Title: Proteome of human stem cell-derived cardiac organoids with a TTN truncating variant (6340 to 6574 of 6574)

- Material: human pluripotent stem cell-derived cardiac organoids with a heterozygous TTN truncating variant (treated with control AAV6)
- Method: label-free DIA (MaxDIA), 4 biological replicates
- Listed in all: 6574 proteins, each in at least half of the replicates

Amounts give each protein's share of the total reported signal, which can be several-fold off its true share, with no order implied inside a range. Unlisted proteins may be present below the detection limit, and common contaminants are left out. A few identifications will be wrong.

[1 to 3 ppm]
- ABCC10 ATP-binding cassette sub-family C member 10 [Q5T3U5]
- RCCD1 RCC1 domain-containing protein 1 [A6NED2]
- RPUSD3 Mitochondrial mRNA pseudouridine synthase RPUSD3 [Q6P087]
- SPPL2B Signal peptide peptidase-like 2B [Q8TCT7]

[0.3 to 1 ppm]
- ABCB6 ATP-binding cassette sub-family B member 6 [Q9NP58]
- ABHD17B Alpha/beta hydrolase domain-containing protein 17B [Q5VST6]
- ACTB Actin beta [A0A2R8YEA7]
- ACTMAP Actin maturation protease [Q5BKX5]
- ACTR3B/ACTR3C Actin-related protein 3B [Q9P1U1]
- ACTR6 Actin-related protein 6 [Q9GZN1]
- ADGRA3 Adhesion G protein-coupled receptor A3 [Q8IWK6]
- ALAS1 5-aminolevulinate synthase, non-specific, mitochondrial [P13196]
- ALG13 UDP-N-acetylglucosamine transferase subunit ALG13 [Q9NP73]
- ALPL Alkaline phosphatase, tissue-nonspecific isozyme [P05186]
- ANKRD22 Ankyrin repeat domain-containing protein 22 [Q5VYY1]
- ANKRD35 Ankyrin repeat domain-containing protein 35 [Q8N283]
- ANXA9 Annexin A9 [O76027]
- APOBEC3B/APOBEC3A DNA dC->dU-editing enzyme APOBEC-3B [Q9UH17]
- ARHGAP29 Rho GTPase-activating protein 29 [Q52LW3]
- ARHGAP6 Rho GTPase-activating protein 6 [O43182]
- ARHGEF19 Rho guanine nucleotide exchange factor 19 [Q5TEV0]
- ARHGEF9 Rho guanine nucleotide exchange factor 9 [O43307]
- ARMH3 Armadillo-like helical domain-containing protein 3 [Q5T2E6]
- ARSI Arylsulfatase I [Q5FYB1]
- ASAP1 Arf-GAP with SH3 domain, ANK repeat and PH domain-containing protein 1 [Q9ULH1]
- B3GALT6 Beta-1,3-galactosyltransferase 6 [Q96L58]
- BAD Bcl2-associated agonist of cell death [Q92934]
- BLOC1S5 Biogenesis of lysosome-related organelles complex 1 subunit 5 [Q8TDH9]
- BRD1 Bromodomain-containing protein 1 [O95696]
- C14orf119 Uncharacterized protein C14orf119 [Q9NWQ9]
- C2orf69 Mitochondrial protein C2orf69 [Q8N8R5]
- CAMKK2 Calcium/calmodulin-dependent protein kinase kinase 2 [Q96RR4]
- CAMLG Guided entry of tail-anchored proteins factor CAMLG [P49069]
- CASP1 Caspase-1 [P29466]
- CASP9 Caspase-9 [P55211]
- CCNL1 Cyclin-L1 [Q9UK58]
- CDH6 Cadherin-6 [P55285]
- CDK13 Cyclin-dependent kinase 13 [Q14004]
- CEP97 Centrosomal protein of 97 kDa [Q8IW35]
- CHDH Choline dehydrogenase, mitochondrial [Q8NE62]
- CHN2 Beta-chimaerin [P52757]
- CKAP2 Cytoskeleton-associated protein 2 [Q8WWK9]
- CLCN5 H(+)/Cl(-) exchange transporter 5 [P51795]
- CNOT8 CCR4-NOT transcription complex subunit 8 [Q9UFF9]
- CTDNEP1 CTD nuclear envelope phosphatase 1 [O95476]
- CYP27A1 Sterol 26-hydroxylase, mitochondrial [Q02318]
- CYTH1 Cytohesin-1 [Q15438]
- DCUN1D2 DCN1-like protein 2 [Q6PH85]
- DDX31 ATP-dependent DNA helicase DDX31 [Q9H8H2]
- DHODH Dihydroorotate dehydrogenase (quinone), mitochondrial [Q02127]
- DHRS9 Dehydrogenase/reductase SDR family member 9 [Q9BPW9]
- DIP2A Disco-interacting protein 2 homolog A [Q14689]
- DLG5 Disks large homolog 5 [Q8TDM6]
- DMBT1 Scavenger receptor cysteine-rich domain-containing protein DMBT1 [Q9UGM3]
- DNAAF9 Dynein axonemal assembly factor 9 [Q5TEA3]
- DNAH10 Dynein axonemal heavy chain 10 [Q8IVF4]
- DNAJC25 DnaJ homolog subfamily C member 25 [Q9H1X3]
- DNAJC30 DnaJ homolog subfamily C member 30, mitochondrial [Q96LL9]
- DNASE1L1 Deoxyribonuclease-1-like 1 [P49184]
- DOCK4 Dedicator of cytokinesis protein 4 [Q8N1I0]
- DSN1 Kinetochore-associated protein DSN1 homolog [Q9H410]
- ELP4 Elongator complex protein 4 [Q96EB1]
- ESRP2 Epithelial splicing regulatory protein 2 [Q9H6T0]
- FAM110B Protein FAM110B [Q8TC76]
- FAM120C Constitutive coactivator of PPAR-gamma-like protein 2 [Q9NX05]
- FAM3A Protein FAM3A [P98173]
- FANCI Fanconi anemia group I protein [Q9NVI1]
- FAR1 Fatty acyl-CoA reductase 1 [Q8WVX9]
- FBXL4 F-box/LRR-repeat protein 4 [Q9UKA2]
- FCF1 rRNA-processing protein FCF1 homolog [Q9Y324]
- FCGRT IgG receptor FcRn large subunit p51 [P55899]
- FITM2 Acyl-coenzyme A diphosphatase FITM2 [Q8N6M3]
- FRA10AC1 Protein FRA10AC1 [Q70Z53]
- GDPD3 Lysophospholipase D GDPD3 [Q7L5L3]
- GPATCH4 G patch domain-containing protein 4 [Q5T3I0]
- GPX3 Glutathione peroxidase 3 [P22352]
- GSE1 Genetic suppressor element 1 [Q14687]
- GTF2H5 General transcription factor IIH subunit 5 [Q6ZYL4]
- HELZ2 3'-5' exoribonuclease HELZ2 [Q9BYK8]
- HEXD Hexosaminidase D [Q8WVB3]
- HGD Homogentisate 1,2-dioxygenase [Q93099]
- HMG20B SWI/SNF-related matrix-associated actin-dependent regulator of chromatin subfamily E member 1-related [Q9P0W2]
- HS3ST3B1/HS3ST3A1/HS3ST6/… Heparan sulfate glucosamine 3-O-sulfotransferase 3B1 [Q9Y662]
- HUS1 Checkpoint protein HUS1 [O60921]
- IGSF8 Immunoglobulin superfamily member 8 [Q969P0]
- IMPA2 Inositol monophosphatase 2 [O14732]
- INO80 Chromatin-remodeling ATPase INO80 [Q9ULG1]
- INPP5J Phosphatidylinositol 4,5-bisphosphate 5-phosphatase A [Q15735]
- IRS1 Insulin receptor substrate 1 [P35568]
- ITPKC Inositol-trisphosphate 3-kinase C [Q96DU7]
- JMJD7 Bifunctional peptidase and (3S)-lysyl hydroxylase JMJD7 [P0C870]
- JUNB Transcription factor JunB [P17275]
- KBTBD8 Kelch repeat and BTB domain-containing protein 8 [Q8NFY9]
- KCNAB2 Voltage-gated potassium channel subunit beta-2 [Q13303]
- KIF15 Kinesin-like protein KIF15 [Q9NS87]
- KIF22 Kinesin-like protein [A0A8I5KXF9]
- KLHL26 Kelch-like protein 26 [Q53HC5]
- KLK13 Kallikrein-13 [Q9UKR3]
- KTI12 Protein KTI12 homolog [Q96EK9]
- KXD1 KxDL motif-containing protein 1 [Q9BQD3]
- L1TD1 LINE-1 type transposase domain-containing protein 1 [Q5T7N2]
- LIMK2 LIM domain kinase 2 [P53671]
- LRCH1 Leucine-rich repeat and calponin homology domain-containing protein 1 [Q9Y2L9]
- LRRC14B Leucine-rich repeat-containing protein 14B [A6NHZ5]
- LY6D Lymphocyte antigen 6D [Q14210]
- MAD2L1BP MAD2L1-binding protein [Q15013]
- MAGI2 Membrane-associated guanylate kinase, WW and PDZ domain-containing protein 2 [Q86UL8]
- MAN1C1 Mannosyl-oligosaccharide 1,2-alpha-mannosidase IC [Q9NR34]
- MAOA Amine oxidase [flavin-containing] A [P21397]
- MAP2K7 Dual specificity mitogen-activated protein kinase kinase 7 [O14733]
- MBOAT2 Membrane-bound glycerophospholipid O-acyltransferase 2 [Q6ZWT7]
- MCL1 Induced myeloid leukemia cell differentiation protein Mcl-1 [Q07820]
- MGAT4C Alpha-1,3-mannosyl-glycoprotein 4-beta-N-acetylglucosaminyltransferase C [Q9UBM8]
- MGMT Methylated-DNA--protein-cysteine methyltransferase [P16455]
- MNAT1 CDK-activating kinase assembly factor MAT1 [P51948]
- MON1B Vacuolar fusion protein MON1 homolog B [Q7L1V2]
- MRTFA Myocardin-related transcription factor A [Q969V6]
- MTCL1 Microtubule cross-linking factor 1 [Q9Y4B5]
- MTM1 Myotubularin [Q13496]
- NANP N-acylneuraminate-9-phosphatase [Q8TBE9]
- NAPB Beta-soluble NSF attachment protein [Q9H115]
- NCOA6 Nuclear receptor coactivator 6 [Q14686]
- NPHP3 Nephrocystin-3 [Q7Z494]
- NPR2 Atrial natriuretic peptide receptor 2 [P20594]
- NTN3 Netrin-3 [O00634]
- NXPH2/NXPH1 Neurexophilin-2 [O95156]
- OSBPL6 Oxysterol-binding protein-related protein 6 [Q9BZF3]
- PANK1 Pantothenate kinase 1 [Q8TE04]
- PDZD8 PDZ domain-containing protein 8 [Q8NEN9]
- PEX13 Peroxisomal membrane protein PEX13 [Q92968]
- PHYKPL 5-phosphohydroxy-L-lysine phospho-lyase [Q8IUZ5]
- PI3 Elafin [P19957]
- PIGR Polymeric immunoglobulin receptor [P01833]
- PLEKHA2 Pleckstrin homology domain-containing family A member 2 [Q9HB19]
- PLTP Phospholipid transfer protein [P55058]
- PODN Podocan [Q7Z5L7]
- POLD3 DNA polymerase delta subunit 3 [Q15054]
- POLE2 DNA polymerase epsilon subunit 2 [P56282]
- POM121/POM121C Nuclear envelope pore membrane protein POM 121 [Q96HA1]
- POMT1 Protein O-mannosyl-transferase 1 [Q9Y6A1]
- POTEI POTE ankyrin domain family member I [P0CG38]
- PSMG4 Proteasome assembly chaperone 4 [Q5JS54]
- PTP4A1 Protein tyrosine phosphatase type IVA 1 [Q93096]
- PXK PX domain-containing protein kinase-like protein [Q7Z7A4]
- PYCARD Apoptosis-associated speck-like protein containing a CARD [Q9ULZ3]
- R3HCC1L Coiled-coil domain-containing protein R3HCC1L [Q7Z5L2]
- RAB38 Ras-related protein Rab-38 [P57729]
- RAP1GAP Rap1 GTPase-activating protein 1 [P47736]
- RCAN1 Calcipressin-1 [P53805]
- RDH12 Retinol dehydrogenase 12 [Q96NR8]
- REPS2 RalBP1-associated Eps domain-containing protein 2 [Q8NFH8]
- RIC8B Chaperone Ric-8B [Q9NVN3]
- RIPK2 Receptor-interacting serine/threonine-protein kinase 2 [O43353]
- RNF13 E3 ubiquitin-protein ligase RNF13 [O43567]
- RNLS Renalase [Q5VYX0]
- ROGDI Protein rogdi homolog [Q9GZN7]
- RPAP2 Putative RNA polymerase II subunit B1 CTD phosphatase RPAP2 [Q8IXW5]
- RPS19BP1 Active regulator of SIRT1 [Q86WX3]
- RPS6KA5 Ribosomal protein S6 kinase alpha-5 [O75582]
- SCML2 Sex comb on midleg-like protein 2 [Q9UQR0]
- SDHAF3 Succinate dehydrogenase assembly factor 3, mitochondrial [Q9NRP4]
- SEMA5A Semaphorin-5A [Q13591]
- SERPINB13 Serpin B13 [Q9UIV8]
- SERPINE1 Plasminogen activator inhibitor 1 [P05121]
- SESN1 Sestrin-1 [Q9Y6P5]
- SFI1 Protein SFI1 homolog [A8K8P3]
- SINHCAF SIN3-HDAC complex-associated factor [Q9NP50]
- SLC11A2 Natural resistance-associated macrophage protein 2 [P49281]
- SLC39A14 Metal cation symporter ZIP14 [Q15043]
- SLPI Antileukoproteinase [P03973]
- SMARCAL1 SWI/SNF-related matrix-associated actin-dependent regulator of chromatin subfamily A-like protein 1 [Q9NZC9]
- SMARCD2 SWI/SNF-related matrix-associated actin-dependent regulator of chromatin subfamily D member 2 [Q92925]
- SNRNP48 U11/U12 small nuclear ribonucleoprotein 48 kDa protein [Q6IEG0]
- SNX21 Sorting nexin-21 [Q969T3]
- SPINT2 Kunitz-type protease inhibitor 2 [O43291]
- STAP2 Signal-transducing adaptor protein 2 [Q9UGK3]
- STEAP4 Metalloreductase STEAP4 [Q687X5]
- STS Steryl-sulfatase [P08842]
- STXBP4 Syntaxin-binding protein 4 [Q6ZWJ1]
- STYX Serine/threonine/tyrosine-interacting protein [Q8WUJ0]
- SUSD2 Sushi domain-containing protein 2 [Q9UGT4]
- TACSTD2 Tumor-associated calcium signal transducer 2 [P09758]
- TECPR1 Tectonin beta-propeller repeat-containing protein 1 [Q7Z6L1]
- TGFBR1 TGF-beta receptor type-1 [P36897]
- TIMELESS Protein timeless homolog [Q9UNS1]
- TLL2 Tolloid-like protein 2 [Q9Y6L7]
- TMEM120A Transmembrane protein 120A [Q9BXJ8]
- TOP3A DNA topoisomerase 3-alpha [Q13472]
- TOR2A Torsin-2A [Q5JU69]
- TRAF1 TNF receptor-associated factor 1 [Q13077]
- TRIM13 E3 ubiquitin-protein ligase TRIM13 [O60858]
- TRNAU1AP tRNA selenocysteine 1-associated protein 1 [Q9NX07]
- TRO Trophinin [Q12816]
- TUBE1 Tubulin epsilon chain [Q9UJT0]
- USP22 Ubiquitin carboxyl-terminal hydrolase 22 [Q9UPT9]
- VASN Vasorin [Q6EMK4]
- WDR25 WD repeat-containing protein 25 [Q64LD2]
- WIPF3 WAS/WASL-interacting protein family member 3 [A6NGB9]
- WNK2 Serine/threonine-protein kinase WNK2 [Q9Y3S1]
- WWP2 NEDD4-like E3 ubiquitin-protein ligase WWP2 [O00308]
- ZC3H12C/ZC3H12A/ZC3H12B Probable ribonuclease ZC3H12C [Q9C0D7]
- ZFYVE19 Abscission/NoCut checkpoint regulator [Q96K21]
- ZNF131 Zinc finger protein 131 [P52739]
- ZNF148 Zinc finger protein 148 [Q9UQR1]
- ZNF451 E3 SUMO-protein ligase ZNF451 [Q9Y4E5]
- ZNF827 Zinc finger protein 827 [Q17R98]

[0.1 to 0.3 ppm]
- ABHD17A/ABHD17C Alpha/beta hydrolase domain-containing protein 17A [Q96GS6]
- BACH1 Transcription regulator protein BACH1 [O14867]
- CAPNS2 Calpain small subunit 2 [Q96L46]
- CCT6B T-complex protein 1 subunit zeta-2 [Q92526]
- CYRIA CYFIP-related Rac1 interactor A [Q9H0Q0]
- DMWD Dystrophia myotonica WD repeat-containing protein [Q09019]
- ELOVL1 Very long chain fatty acid elongase 1 [Q9BW60]
- EPHX3 Epoxide hydrolase 3 [Q9H6B9]
- ERVK3-1 Endogenous retrovirus group K3 member 1 [B3KNS4]
- GARRE1 Granule associated Rac and RHOG effector protein 1 [O15063]
- IL17D Interleukin-17D [Q8TAD2]
- JUND Transcription factor JunD [P17535]
- KLC3 Kinesin light chain 3 [Q6P597]
- KLHL3 Kelch-like protein 3 [Q9UH77]
- MFSD8 Major facilitator superfamily domain-containing protein 8 [Q8NHS3]
- MRS2 Magnesium transporter MRS2 homolog, mitochondrial [Q9HD23]
- MTARC1 Mitochondrial amidoxime-reducing component 1 [Q5VT66]
- PFKFB3 6-phosphofructo-2-kinase/fructose-2,6-bisphosphatase 3 [Q16875]
- PHF3 PHD finger protein 3 [Q92576]
- POLR1H DNA-directed RNA polymerase I subunit RPA12 [Q9P1U0]
- SENP7/SENP6 Sentrin-specific protease 7 [Q9BQF6]
- SLC37A4 Glucose-6-phosphate exchanger SLC37A4 [O43826]
- THEM5 Acyl-coenzyme A thioesterase THEM5 [Q8N1Q8]
- TMT1B Thiol S-methyltransferase TMT1B [Q6UX53]

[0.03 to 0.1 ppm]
- ANXA13 Annexin A13 [P27216]
- CHI3L1 Chitinase-3-like protein 1 [P36222]
- EFCAB5 EF-hand calcium-binding domain-containing protein 5 [A4FU69]
- HLA-B HLA class I histocompatibility antigen, B alpha chain [P01889]

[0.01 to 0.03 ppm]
- DNAAF4 Dynein axonemal assembly factor 4 [Q8WXU2]